**ADAM23, ADAM metallopeptidase domain 23 in Macaca fascicularis [A0A2K5UPI8]**

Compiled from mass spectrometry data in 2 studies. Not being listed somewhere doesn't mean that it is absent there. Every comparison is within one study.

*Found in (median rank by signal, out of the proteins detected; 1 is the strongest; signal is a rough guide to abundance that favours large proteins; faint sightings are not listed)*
cerebral cortex — #880 of 5300 (1 study)
spinal cord — #1000 of 5200 (1 study)

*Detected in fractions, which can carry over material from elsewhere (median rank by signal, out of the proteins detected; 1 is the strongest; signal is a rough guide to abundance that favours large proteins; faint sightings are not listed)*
cerebral cortex, synaptosomes — #1000 of 7900 (1 study)